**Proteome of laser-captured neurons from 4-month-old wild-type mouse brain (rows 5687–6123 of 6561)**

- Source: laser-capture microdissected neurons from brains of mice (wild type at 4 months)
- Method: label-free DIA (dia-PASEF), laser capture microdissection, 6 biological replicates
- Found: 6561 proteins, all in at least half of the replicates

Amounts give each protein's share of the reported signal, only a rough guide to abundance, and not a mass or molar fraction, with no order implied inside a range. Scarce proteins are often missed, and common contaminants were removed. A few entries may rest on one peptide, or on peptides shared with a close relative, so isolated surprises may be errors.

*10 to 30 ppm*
- 2210408I21Rik_K513R
- Aatf Protein AATF
- Abca7 ATP-binding cassette sub-family A member 7
- Abca8b ABC-type organic anion transporter ABCA8B
- Abcc4 ATP-binding cassette sub-family C member 4
- Abhd17b Alpha/beta hydrolase domain-containing protein 17B
- Abhd5 1-acylglycerol-3-phosphate O-acyltransferase ABHD5
- Abi3 ABI gene family member 3
- Acot8 Acyl-coenzyme A thioesterase 8
- Adck5 Uncharacterized aarF domain-containing protein kinase 5
- Afg2a ATPase family gene 2 protein homolog A
- Ago4 Argonaute 4 protein
- Agps Alkyldihydroxyacetonephosphate synthase, peroxisomal
- Agtpbp1 Cytosolic carboxypeptidase 1
- Ahsg Alpha-2-HS-glycoprotein
- Akap1 A-kinase anchor protein 1, mitochondrial
- Amt Aminomethyltransferase, mitochondrial
- Angel2 Protein angel homolog 2
- Ano3 Anoctamin-3
- Aox2 Aldehyde oxidase 2
- Appbp2 Amyloid protein-binding protein 2
- Arap3 Arf-GAP with Rho-GAP domain, ANK repeat and PH domain-containing protein 3
- Arel1 Apoptosis-resistant E3 ubiquitin protein ligase 1
- Arhgap10 Rho GTPase-activating protein 10
- Arhgdib Rho GDP-dissociation inhibitor 2
- Arhgef25 Rho guanine nucleotide exchange factor 25
- Arid2 AT-rich interactive domain-containing protein 2
- Arl5a ADP-ribosylation factor-like protein 5A
- Armcx2 Armadillo repeat-containing X-linked protein 2
- Asb1 Ankyrin repeat and SOCS box protein 1
- Asic2 Acid-sensing ion channel 2
- Aspn Asporin
- Atf2 Cyclic AMP-dependent transcription factor ATF-2
- Atg101 Autophagy-related protein 101
- Atg4c Cysteine protease ATG4C
- Atl3 Atlastin-3
- Atp11b Phospholipid-transporting ATPase IF
- Aven Cell death regulator Aven
- Avil Advillin
- B3galt2 Beta-1,3-galactosyltransferase 2
- B3glct Beta-1,3-glucosyltransferase
- Bace1 Beta-secretase 1
- Bag3 BAG family molecular chaperone regulator 3
- Bfar Bifunctional apoptosis regulator
- Bmp2k BMP-2-inducible protein kinase
- Bod1l Biorientation of chromosomes in cell division protein 1-like 1
- Brat1 Integrator complex assembly factor BRAT1
- Brix1 Ribosome biogenesis protein BRX1 homolog
- Btbd1 BTB/POZ domain-containing protein 1
- Btbd9 BTB/POZ domain-containing protein 9
- Btf3 Transcription factor BTF3
- Ca1 Carbonic anhydrase 1
- Ca8 Carbonic anhydrase-related protein
- Cables2 CDK5 and ABL1 enzyme substrate 2
- Cacnb2 Voltage-dependent L-type calcium channel subunit beta-2
- Cacul1 CDK2-associated and cullin domain-containing protein 1
- Casd1 N-acetylneuraminate (7)9-O-acetyltransferase
- Cast Calpastatin
- Cavin1 Caveolae-associated protein 1
- Cblb E3 ubiquitin-protein ligase CBL-B
- Ccdc85b Coiled-coil domain-containing protein 85B
- Ccdc88a Girdin
- Ccdc91 Coiled-coil domain-containing protein 91
- Ccnh Cyclin-H
- Ccnt2 Cyclin-T2
- Cd44 CD44 antigen
- Cdh12 Cadherin-12
- Cdh20 Cadherin-20
- Cdk5rap3 CDK5 regulatory subunit-associated protein 3
- Cdkn1b Cyclin-dependent kinase inhibitor 1B
- Celf6 CUGBP Elav-like family member 6
- Cep131 Centrosomal protein of 131 kDa
- Cep97 Centrosomal protein of 97 kDa
- Chadl Chondroadherin-like protein
- Chpf Chondroitin sulfate synthase 2
- Chrm3 Muscarinic acetylcholine receptor M3
- Clcc1 Chloride channel CLIC-like protein 1
- Cldn10 Claudin-10
- Cln6 Ceroid-lipofuscinosis, neuronal 6
- Cnnm3 Metal transporter CNNM3
- Cnst Consortin
- Cntn6 Contactin-6
- Col6a2 Collagen alpha-2(VI) chain
- Cp Ceruloplasmin
- Cpn1 Carboxypeptidase N catalytic chain
- Cradd Death domain-containing protein CRADD
- Ctdp1 RNA polymerase II subunit A C-terminal domain phosphatase
- Custos Protein CUSTOS
- Cybc1 Cytochrome b-245 chaperone 1
- Cyp4f3/Cyp4f14 Cytochrome P450 4F3
- Cyp4x1 Cytochrome P450 4X1
- Dact3 Dapper homolog 3
- Dapk1 Death-associated protein kinase 1
- Dbr1 Lariat debranching enzyme
- Ddx19b RNA helicase
- Ddx24 ATP-dependent RNA helicase DDX24
- Ddx51 ATP-dependent RNA helicase DDX51
- Dennd4b DENN domain-containing protein 4B
- Dhcr24 Delta(24)-sterol reductase
- Dhrs1 Dehydrogenase/reductase SDR family member 1
- Dhx38 RNA helicase
- Dhx8 ATP-dependent RNA helicase DHX8
- Dido1 Death-inducer obliterator 1
- Dkk3 Dickkopf-related protein 3
- Dmac2 Distal membrane-arm assembly complex protein 2
- Dnajc17 DnaJ homolog subfamily C member 17
- Dnttip2 Deoxynucleotidyltransferase terminal-interacting protein 2
- Dock2 Dedicator of cytokinesis protein 2
- Dph2 2-(3-amino-3-carboxypropyl)histidine synthase subunit 2
- Dstyk Dual serine/threonine and tyrosine protein kinase
- Dus2 tRNA-dihydrouridine(20) synthase [NAD(P)+]-like
- Dvl1 Segment polarity protein dishevelled homolog DVL-1
- Dync2h1 Cytoplasmic dynein 2 heavy chain 1
- Edrf1 Erythroid differentiation-related factor 1
- Eepd1 Endonuclease/exonuclease/phosphatase family domain-containing protein 1
- Efnb1 Ephrin-B1
- Egr1 Early growth response protein 1
- Eif1b Eukaryotic translation initiation factor 1b
- Ep400 E1A-binding protein p400
- Eral1 GTPase Era, mitochondrial
- Ercc1 DNA excision repair protein ERCC-1
- Erh Enhancer of rudimentary homolog
- Esrra Steroid hormone receptor ERR1
- Etnppl Ethanolamine-phosphate phospho-lyase
- Exosc1 Exosome complex component CSL4
- Exosc2 Exosome complex component RRP4
- Exosc5 Exosome complex component RRP46
- Fam184a Family with sequence similarity 184, member A
- Fbxo28 F-box only protein 28
- Fbxo33 F-box only protein 33
- Fbxo44 F-box only protein 44
- Fbxo45 F-box/SPRY domain-containing protein 1
- Fbxw5 F-box/WD repeat-containing protein 5
- Fgd4 FYVE, RhoGEF and PH domain-containing protein 4
- Fhl2 Four and a half LIM domains protein 2
- Fmn1 Formin-1
- Fzd7/Fzd2 Frizzled-7
- Gabpa GA-binding protein alpha chain
- Gan Gigaxonin
- Gas2 Growth arrest-specific protein 2
- Gemin4 Gem-associated protein 4
- Gnpat Dihydroxyacetone phosphate acyltransferase
- Gpn1 GPN-loop GTPase 1
- Gstk1 Glutathione S-transferase kappa 1
- Gstt2 Glutathione S-transferase theta-2
- Gtf2e1 General transcription factor IIE subunit 1
- Gtf2e2 General transcription factor IIE subunit 2
- Gtf2h1 General transcription factor IIH subunit 1
- Heatr1 HEAT repeat-containing protein 1
- Heatr5b HEAT repeat-containing protein 5B
- Hk3 Hexokinase-3
- Hltf Helicase-like transcription factor
- Hs1bp3 HCLS1-binding protein 3
- Ift122 Intraflagellar transport protein 122 homolog
- Ighg2b Immunoglobulin heavy constant gamma 2B
- Iglon5 IgLON family member 5
- Il18 Interleukin-18
- Il6st Interleukin-6 receptor subunit beta
- Il7r Interleukin-7 receptor subunit alpha
- Inpp5e Phosphatidylinositol polyphosphate 5-phosphatase type IV
- Ints4 Integrator complex subunit 4
- Ints5 Integrator complex subunit 5
- Ints8 Integrator complex subunit 8
- Ipo13 Importin-13
- Ipo8 Importin-8
- Ireb2 Iron-responsive element-binding protein 2
- Irf2bp2 Interferon regulatory factor 2-binding protein 2
- Irs1 Insulin receptor substrate 1
- Irs2 Insulin receptor substrate 2
- Itga6 Integrin alpha-6
- Itgam Integrin alpha M
- Jam3 Junctional adhesion molecule C
- Jtb Protein JTB
- Kctd2 Potassium channel tetramerisation domain containing 2
- Kctd4 BTB/POZ domain-containing protein KCTD4
- Kiaa0319 Dyslexia-associated protein KIAA0319 homolog
- Klc4 Kinesin light chain 4
- Klhl26 Kelch-like protein 26
- Kng2 Kininogen 2
- Krt8 Keratin, type II cytoskeletal 8
- Lbr Delta(14)-sterol reductase LBR
- Leng8 Leukocyte receptor cluster member 8 homolog
- Lgi4 Leucine-rich repeat LGI family member 4
- Lias Lipoyl synthase, mitochondrial
- Lmbrd2 G-protein coupled receptor-associated protein LMBRD2
- Lmf2 Lipase maturation factor 2
- Lonp2 Lon protease homolog 2, peroxisomal
- Lrch2 Leucine-rich repeat and calponin homology domain-containing protein 2
- Lrrc58 Leucine-rich repeat-containing protein 58
- Lrrc8d Volume-regulated anion channel subunit LRRC8D
- Lrrn1 Leucine-rich repeat neuronal protein 1
- Lrsam1 E3 ubiquitin-protein ligase LRSAM1
- Lsm14a Protein LSM14 homolog A
- Lsm2 U6 snRNA-associated Sm-like protein LSm2
- Lsm3 U6 snRNA-associated Sm-like protein LSm3
- Ltf Lactotransferrin
- Lurap1 Leucine rich adaptor protein 1
- Ly6c1 Lymphocyte antigen 6C1
- Lyar Cell growth-regulating nucleolar protein
- Lztr1 Leucine-zipper-like transcriptional regulator 1
- Map3k10 Mitogen-activated protein kinase kinase kinase 10
- Map4k2 Mitogen-activated protein kinase kinase kinase kinase 2
- Mapk11 Mitogen-activated protein kinase 11
- Mapk8ip1 C-Jun-amino-terminal kinase-interacting protein 1
- Mcrip2 MAPK regulated corepressor interacting protein 2
- Med14 Mediator of RNA polymerase II transcription subunit 14
- Med15 Mediator of RNA polymerase II transcription subunit 15
- Med25 Mediator of RNA polymerase II transcription subunit 25
- Men1 Menin
- Mesd LRP chaperone MESD
- Mettl3 N(6)-adenosine-methyltransferase catalytic subunit METTL3
- Micos10 MICOS complex subunit Mic10
- Mid1ip1 Mid1-interacting protein 1
- Mif4gd MIF4G domain-containing protein
- Moap1 Modulator of apoptosis 1
- Mphosph8 M-phase phosphoprotein 8
- Mrpl35 Large ribosomal subunit protein bL35m
- Msi1 RNA-binding protein Musashi homolog 1
- Msra Mitochondrial peptide methionine sulfoxide reductase
- Mtus2 Microtubule-associated tumor suppressor candidate 2 homolog
- Mvp Major vault protein
- Myl9 Myosin regulatory light polypeptide 9
- Myo16 Unconventional myosin-XVI
- Nadk2 NAD kinase 2, mitochondrial
- Ncbp3 Nuclear cap-binding protein subunit 3
- Ncor1 Nuclear receptor corepressor 1
- Ncs1 Neuronal calcium sensor 1
- Ndc1 Nucleoporin NDC1
- Nes Nestin
- Neurod2 Neurogenic differentiation factor 2
- Nifk MKI67 FHA domain-interacting nucleolar phosphoprotein
- Nipsnap3b Protein NipSnap homolog 3B
- Nkiras2 NF-kappa-B inhibitor-interacting Ras-like protein 2
- Nmd3 60S ribosomal export protein NMD3
- Nmnat1 Nicotinamide/nicotinic acid mononucleotide adenylyltransferase 1
- Nop16 Nucleolar protein 16
- Nqo2 Ribosyldihydronicotinamide dehydrogenase [quinone]
- Nrip2 Nuclear receptor-interacting protein 2
- Nrp2 Neuropilin-2
- Nsd1 Histone-lysine N-methyltransferase, H3 lysine-36 specific
- Ntaq1 Protein N-terminal glutamine amidohydrolase
- Nub1 NEDD8 ultimate buster 1
- Nudt12 NAD-capped RNA hydrolase NUDT12
- Nudt7 Peroxisomal coenzyme A diphosphatase NUDT7
- Nvl Nuclear valosin-containing protein-like
- Nxn Nucleoredoxin
- Osbp2 Oxysterol-binding protein 2
- Otulin Ubiquitin thioesterase otulin
- Pak1ip1 p21-activated protein kinase-interacting protein 1
- Pank1 Pantothenate kinase 1
- Papolg Poly(A) polymerase gamma
- Papss2 Bifunctional 3'-phosphoadenosine 5'-phosphosulfate synthase 2
- Parg Poly(ADP-ribose) glycohydrolase
- Pcp4l1 Purkinje cell protein 4-like protein 1
- Pcsk1 Neuroendocrine convertase 1
- Pex13 Peroxisomal membrane protein PEX13
- Pex19 Peroxisomal biogenesis factor 19
- Phip PH-interacting protein
- Phlpp1 PH domain leucine-rich repeat-containing protein phosphatase 1
- Pias1 E3 SUMO-protein ligase PIAS1
- Pik3cb Phosphatidylinositol 4,5-bisphosphate 3-kinase catalytic subunit beta isoform
- Pja2 E3 ubiquitin-protein ligase Praja-2
- Pkp1 Plakophilin-1
- Pla2g15 Lysosomal phospholipase A and acyltransferase
- Pla2g7 Platelet-activating factor acetylhydrolase
- Plcd3 1-phosphatidylinositol 4,5-bisphosphate phosphodiesterase delta-3
- Plek Pleckstrin
- Plekha2 Pleckstrin homology domain-containing family A member 2
- Plekhh3 Pleckstrin homology domain-containing family H member 3
- Plxdc2 Plexin domain-containing protein 2
- Pml Protein PML
- Pnisr Arginine/serine-rich protein PNISR
- Pnma8a Paraneoplastic antigen-like protein 8A
- Pof1b Protein POF1B
- Poglut3 Protein O-glucosyltransferase 3
- Pold2 DNA polymerase delta subunit 2
- Polr3a DNA-directed RNA polymerase subunit
- Polr3e DNA-directed RNA polymerase III subunit RPC5
- Pom121 Nuclear envelope pore membrane protein POM 121
- Ppcdc Phosphopantothenoylcysteine decarboxylase
- Ppfia1 Ppfia1 protein
- Ppil2 RING-type E3 ubiquitin-protein ligase PPIL2
- Ppp2r1b Serine/threonine-protein phosphatase 2A 65 kDa regulatory subunit A beta isoform
- Prdm2 PR domain containing 2, with ZNF domain
- Prex2 Phosphatidylinositol 3,4,5-trisphosphate-dependent Rac exchanger 2 protein
- Ptgds Prostaglandin-H2 D-isomerase
- Ptprc Receptor-type tyrosine-protein phosphatase C
- Pum3 Pumilio homolog 3
- Pus7 Pseudouridylate synthase 7 homolog
- Pxk PX domain-containing protein kinase-like protein
- Q3TV85 Ras-related protein Rab-34
- Q6PIU9 Uncharacterized protein FLJ45252 homolog
- Q8VE95 UPF0598 protein C8orf82 homolog
- Rab17 Ras-related protein Rab-17
- Raf1 RAF proto-oncogene serine/threonine-protein kinase
- Rap1b Ras-related protein Rap-1b
- Raver1 Ribonucleoprotein PTB-binding 1
- Rbm19 Probable RNA-binding protein 19
- Rbm26 RNA-binding protein 26
- Rcor1 REST corepressor 1
- Rgl2 Ral guanine nucleotide dissociation stimulator-like 2
- Riox2 Ribosomal oxygenase 2
- Rnf25 E3 ubiquitin-protein ligase RNF25
- Rpf2 Ribosome production factor 2 homolog
- Rpl7l1 Large ribosomal subunit protein uL30-like 1
- Rps6ka1 Ribosomal protein S6 kinase alpha-1
- Rras Ras-related protein R-Ras
- Rrbp1 Ribosome-binding protein 1
- Rrp7a Ribosomal RNA-processing protein 7 homolog A
- Rsf1 Remodeling and spacing factor 1
- Rsph4a Radial spoke head protein 4 homolog A
- Rtkn Rhotekin
- S100a16 Protein S100-A16
- Sacs Sacsin
- Sanbr SANT and BTB domain regulator of class switch recombination
- Sap30bp SAP30-binding protein
- Sars2 Serine--tRNA ligase, mitochondrial
- Sash1 SAM and SH3 domain-containing protein 1
- Sec61g Protein transport protein Sec61 subunit gamma
- Selenom Selenoprotein M
- Selenos Selenoprotein S
- Senp2 Sentrin-specific protease 2
- Senp7 Sentrin-specific protease 7
- Serpina6 Corticosteroid-binding globulin
- Sfr1 Swi5-dependent recombination DNA repair protein 1 homolog
- Sh2d3c SH2 domain-containing protein 3C
- Sh3rf1 E3 ubiquitin-protein ligase SH3RF1
- Shprh E3 ubiquitin-protein ligase SHPRH
- Sidt2 SID1 transmembrane family member 2
- Sil1 Nucleotide exchange factor SIL1
- Sipa1l3 Signal-induced proliferation-associated 1-like protein 3
- Slc16a3 Monocarboxylate transporter 4
- Slc16a7 Monocarboxylate transporter 2
- Slc1a6 Excitatory amino acid transporter 4
- Slc25a15 Mitochondrial ornithine transporter 1
- Slc25a32 Solute carrier family 25 member 32
- Slc35f1 Solute carrier family 35 member F1
- Slc4a1ap Solute carrier family 4 (anion exchanger), member 1, adaptor protein
- Slc5a3 Sodium/myo-inositol cotransporter
- Slc6a6 Sodium- and chloride-dependent taurine transporter
- Slit1 Slit homolog 1 protein
- Smad1 Mothers against decapentaplegic homolog 1
- Smim26 Gene model 561, (NCBI)
- Smug1 Single-strand selective monofunctional uracil DNA glycosylase
- Sncg Gamma-synuclein
- Sntb1 Beta-1-syntrophin
- Soat1 Sterol O-acyltransferase 1
- Sod1 Superoxide dismutase [Cu-Zn]
- Sorbs3 Vinexin
- Spag1 Sperm-associated antigen 1
- Spen Msx2-interacting protein
- Spon1 Spondin-1
- Spry2 Protein sprouty homolog 2
- Spta1 Spectrin alpha chain, erythrocytic 1
- Sptb
- Sptlc1 Serine palmitoyltransferase 1
- Srsf2 Serine/arginine-rich splicing factor 2
- Srsf9 Serine/arginine-rich splicing factor 9
- Ssh2 Protein phosphatase Slingshot homolog 2
- Sstr2 Somatostatin receptor type 2
- St3gal3 CMP-N-acetylneuraminate-beta-1,4-galactoside alpha-2,3-sialyltransferase
- St7 Suppressor of tumorigenicity 7 protein
- Stag1 Cohesin subunit SA-1
- Stag2 Cohesin subunit SA-2
- Stambpl1 AMSH-like protease
- Steep1 STING ER exit protein
- Stom Stomatin
- Ston2 Stonin-2
- Tada1 Transcriptional adapter 1
- Tanc1 Protein TANC1
- Tars
- Tas2r134 Taste receptor type 2 member 134
- Tbc1d1 TBC1 domain family member 1
- Tbl1xr1 F-box-like/WD repeat-containing protein TBL1XR1
- Tbp TATA-box-binding protein
- Tbpl1 TATA box-binding protein-like 1
- Tdrp Testis development-related protein
- Tenm1 Teneurin-1
- Tfe3 Transcription factor E3
- Tmem165 Putative divalent cation/proton antiporter TMEM165
- Tmem222 Transmembrane protein 222
- Tmem229a Transmembrane protein 229A
- Tmf1 TATA element modulatory factor
- Tmtc3 Protein O-mannosyl-transferase TMTC3
- Tor1aip2 Torsin-1A-interacting protein 2, isoform IFRG15
- Tor1b Torsin-1B
- Trafd1 TRAF-type zinc finger domain-containing protein 1
- Trak2 Trafficking protein, kinesin binding 2
- Tram1l1 Translocating chain-associated membrane protein 1-like 1
- Trmt10c tRNA methyltransferase 10 homolog C
- Trmt2a tRNA (uracil-5-)-methyltransferase homolog A
- Ttc33 Tetratricopeptide repeat protein 33
- Ttll7 Tubulin polyglutamylase TTLL7
- Txndc16 Thioredoxin domain-containing protein 16
- Txnl4b Thioredoxin-like protein 4B
- Ubac1 Ubiquitin-associated domain-containing protein 1
- Ube2f NEDD8-conjugating enzyme UBE2F
- Ube2v2 Ubiquitin-conjugating enzyme E2 variant 2
- Ugt8 2-hydroxyacylsphingosine 1-beta-galactosyltransferase
- Uhmk1 Serine/threonine-protein kinase Kist
- Ulk1 Serine/threonine-protein kinase ULK1
- Unc45a Protein unc-45 homolog A
- Unkl Putative E3 ubiquitin-protein ligase UNKL
- Upf3b UPF3 regulator of nonsense transcripts homolog B (yeast)
- Usp25 Ubiquitin carboxyl-terminal hydrolase 25
- Usp32 Ubiquitin carboxyl-terminal hydrolase 32
- Utp4 U3 small nucleolar RNA-associated protein 4 homolog
- Uxs1 UDP-glucuronic acid decarboxylase 1
- Vav3 Guanine nucleotide exchange factor VAV3
- Wdfy2 WD repeat and FYVE domain-containing protein 2
- Wdr43 WD repeat-containing protein 43
- Wdsub1 WD repeat, SAM and U-box domain-containing protein 1
- Wdtc1 WD and tetratricopeptide repeats protein 1
- Wipi1 WD repeat domain phosphoinositide-interacting protein 1
- Wipi2 WD repeat domain phosphoinositide-interacting protein 2
- Wrn Bifunctional 3'-5' exonuclease/ATP-dependent helicase WRN
- Wtap Pre-mRNA-splicing regulator WTAP
- Wwox WW domain-containing oxidoreductase
- Xkr6 XK-related protein 6
- Xpr1 Solute carrier family 53 member 1
- Yeats2 YEATS domain-containing protein 2
- Zbtb11 Zinc finger and BTB domain-containing protein 11
- Zbtb38 Zinc finger and BTB domain containing 38
- Zbtb47 Zinc finger and BTB domain containing 47
- Zbtb7a Zinc finger and BTB domain-containing protein 7A
- Zbtb8os Protein archease
- Zc3h18 Zinc finger CCCH domain-containing protein 18
- Zc3h6 Zinc finger CCCH domain-containing protein 6
- Zdhhc21 Palmitoyltransferase ZDHHC21
- Zfpl1 Zinc finger protein-like 1
- Zfyve28 Lateral signaling target protein 2 homolog
- Zgpat Zinc finger CCCH-type with G patch domain-containing protein
- Zkscan1 Zinc finger protein with KRAB and SCAN domains 1
- Zmym2 Zinc finger MYM-type protein 2
- Znf330 Zinc finger protein 330
- Znf703/Znf503 Zinc finger protein 703
- Zw10 Centromere/kinetochore protein zw10 homolog